Proteins co-purifying with herpesvirus ORF57::mCherry versus mCherry alone in unstressed human SH-SY5Y cells

ORF57 is an RNA-binding protein of Kaposi's sarcoma-associated herpesvirus (human gammaherpesvirus 8) that helps export and stabilize viral mRNAs and can dampen host stress-granule formation. Human neuroblastoma SH-SY5Y cells were made to express either ORF57 fused to mCherry or mCherry alone. Lysates were captured on anti-RFP beads, so proteins enriched with the fusion are candidate ORF57 interactors.

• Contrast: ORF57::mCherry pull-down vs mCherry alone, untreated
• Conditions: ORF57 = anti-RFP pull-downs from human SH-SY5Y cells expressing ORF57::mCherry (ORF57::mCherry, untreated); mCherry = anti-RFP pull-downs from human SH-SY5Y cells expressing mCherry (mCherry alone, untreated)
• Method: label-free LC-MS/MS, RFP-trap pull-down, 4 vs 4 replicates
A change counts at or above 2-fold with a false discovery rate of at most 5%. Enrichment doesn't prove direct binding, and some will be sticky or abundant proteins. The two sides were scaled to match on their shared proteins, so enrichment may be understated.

Of 406 proteins tested, 66 were enriched.

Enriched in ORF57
gene	protein id	protein	fold change	same direction in
ZC3HAV1	Q7Z2W4	Zinc finger CCCH-type antiviral protein 1	11x	4/4
TRIM25	Q14258	E3 ubiquitin/ISG15 ligase TRIM25	8x	4/4
HNRNPA2B1	P22626	Heterogeneous nuclear ribonucleoproteins A2/B1	6.9x	4/4
FUS	P35637	RNA-binding protein FUS	6.5x	4/4
TAF15	Q92804	TATA-binding protein-associated factor 2N	5x	4/4
EIF2AK2	P19525	Interferon-induced, double-stranded RNA-activated protein kinase	4.8x	4/4
HELZ2	Q9BYK8	3'-5' exoribonuclease HELZ2	4.8x	4/4
HNRNPDL	O14979	Heterogeneous nuclear ribonucleoprotein D-like	4.5x	4/4
PABPC1/PABPC3	P11940	Polyadenylate-binding protein 1	3.3x	4/4
PABPC4	Q13310	Polyadenylate-binding protein 4	3.2x	4/4
RPL19	P84098	Large ribosomal subunit protein eL19	3.2x	4/4
RRP12	Q5JTH9	RRP12-like protein	3.2x	4/4
STAU1	O95793	Double-stranded RNA-binding protein Staufen homolog 1	3.2x	4/4
HNRNPA3	P51991	Heterogeneous nuclear ribonucleoprotein A3	3.1x	4/4
KHDRBS1	Q07666	KH domain-containing, RNA-binding, signal transduction-associated protein 1	3x	4/4
RTCB	Q9Y3I0	RNA-splicing ligase RtcB homolog	3x	4/4
ASPH	Q12797	Aspartyl/asparaginyl beta-hydroxylase	2.9x	4/4
HNRNPR	O43390	Heterogeneous nuclear ribonucleoprotein R	2.9x	4/4
MTDH	Q86UE4	Protein LYRIC	2.8x	4/4
MRPS9	P82933	Small ribosomal subunit protein uS9m	2.8x	4/4
MRPL50	Q8N5N7	Large ribosomal subunit protein mL50	2.7x	4/4
PRPF3	O43395	U4/U6 small nuclear ribonucleoprotein Prp3	2.6x	4/4
CDC5L	Q99459	Cell division cycle 5-like protein	2.6x	4/4
TARDBP	Q13148	TAR DNA-binding protein 43	2.6x	4/4
DDX1	Q92499	ATP-dependent RNA helicase DDX1	2.6x	4/4
RPL35A	P18077	Large ribosomal subunit protein eL33	2.6x	4/4
NOP2	P46087	28S rRNA (cytosine(4447)-C(5))-methyltransferase	2.6x	4/4
DHX30	Q7L2E3	ATP-dependent RNA helicase DHX30	2.5x	4/4
TRMT10C	Q7L0Y3	tRNA methyltransferase 10 homolog C	2.5x	4/4
RPL13	P26373	Large ribosomal subunit protein eL13	2.5x	4/4
RPL5	P46777	Large ribosomal subunit protein uL18	2.5x	4/4
RPL14	P50914	Large ribosomal subunit protein eL14	2.5x	4/4
RTRAF	Q9Y224	RNA transcription, translation and transport factor protein	2.4x	4/4
MATR3	P43243	Matrin-3	2.4x	4/4
SART3	Q15020	Spliceosome associated factor 3, U4/U6 recycling protein	2.4x	4/4
RPL7	P18124	Large ribosomal subunit protein uL30	2.4x	4/4
SRP68	Q9UHB9	Signal recognition particle subunit SRP68	2.4x	4/4
RPL6	Q02878	Large ribosomal subunit protein eL6	2.4x	4/4
SFPQ	P23246	Splicing factor, proline- and glutamine-rich	2.4x	3/3
HNRNPUL1	Q9BUJ2	Heterogeneous nuclear ribonucleoprotein U-like protein 1	2.3x	4/4
RPS9	P46781	Small ribosomal subunit protein uS4	2.3x	4/4
LYAR	Q9NX58	Cell growth-regulating nucleolar protein	2.2x	4/4
RPLP2	P05387	Large ribosomal subunit protein P2	2.2x	4/4
NSUN2	Q08J23	RNA cytosine C(5)-methyltransferase NSUN2	2.2x	4/4
SYNCRIP	O60506	Heterogeneous nuclear ribonucleoprotein Q	2.2x	4/4
IGF2BP3	O00425	Insulin-like growth factor 2 mRNA-binding protein 3	2.2x	4/4
RPL17	P18621	Large ribosomal subunit protein uL22	2.2x	4/4
RPL18A	Q02543	Large ribosomal subunit protein eL20	2.2x	4/4
RPS8	P62241	Small ribosomal subunit protein eS8	2.2x	4/4
YBX1	P67809	Y-box-binding protein 1	2.2x	4/4
HNRNPF	P52597	Heterogeneous nuclear ribonucleoprotein F	2.1x	4/4
PURB	Q96QR8	Transcriptional regulator protein Pur-beta	2.1x	4/4
RPS2	P15880	Small ribosomal subunit protein uS5	2.1x	4/4
RPL8	P62917	Large ribosomal subunit protein uL2	2.1x	4/4
MRPS5	P82675	Small ribosomal subunit protein uS5m	2.1x	4/4
COPE	O14579	Coatomer subunit epsilon	2.1x	4/4
PRPF19	Q9UMS4	Pre-mRNA-processing factor 19	2.1x	4/4
RPL18	Q07020	Large ribosomal subunit protein eL18	2.1x	4/4
RPL27A	P46776	Large ribosomal subunit protein uL15	2x	4/4
RPL21	P46778	Large ribosomal subunit protein eL21	2x	4/4
CKAP4	Q07065	Cytoskeleton-associated protein 4	2x	4/4
FAM98B	Q52LJ0	Protein FAM98B	2x	4/4

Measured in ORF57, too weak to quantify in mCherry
symbol	accession	protein	replicates detected
HNRNPL	P14866	Heterogeneous nuclear ribonucleoprotein L	4/4
ALYREF	Q86V81	THO complex subunit 4	4/4
ATXN2L	Q8WWM7	Ataxin-2-like protein	4/4
OASL	Q15646	2'-5'-oligoadenylate synthase-like protein	4/4

The enriched set is dominated by RNA-binding proteins: hnRNPs, the FET proteins FUS and TAF15, poly(A)-binding proteins, STAU1 and TDP-43 (TARDBP). Antiviral RNA sensors and effectors (ZC3HAV1, TRIM25, EIF2AK2/PKR, HELZ2, OASL) are also prominent. Because many of these proteins bind RNA, some may co-purify through shared RNA rather than through direct contact with ORF57.